## Homo sapiens LEAP2 Liver-expressed antimicrobial peptide 2

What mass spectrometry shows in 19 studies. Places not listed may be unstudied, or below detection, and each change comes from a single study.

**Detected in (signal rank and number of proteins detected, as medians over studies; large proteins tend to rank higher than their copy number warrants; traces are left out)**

urine; no. 360 of 1100 (11 studies, middle half 160 to 420)
hepatocyte spheroids; no. 2000 of 3700 (1 study)

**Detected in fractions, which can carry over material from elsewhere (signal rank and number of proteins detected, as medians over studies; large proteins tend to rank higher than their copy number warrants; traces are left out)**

urine, extracellular vesicles; no. 180 of 2700 (3 studies, 170 to 480)
blood plasma, perchloric acid-soluble fraction; no. 130 of 660 (1 study)
blood plasma, depleted of abundant proteins; no. 480 of 2000 (2 studies, 270 to 700)

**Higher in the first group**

10 µM tebufenpyrad vs DMSO solvent control, 8 h, in culture medium of differentiated human HepaRG cells: 1.5-fold (n=3)
recipients 4 weeks after transplantation vs donors before transplantation, in urine of people in living kidney transplantation: 1.7-fold (n=23)

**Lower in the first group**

10 µM tebufenpyrad vs DMSO solvent control, 24 h, in culture medium of differentiated human HepaRG cells: 1.6-fold (n=3)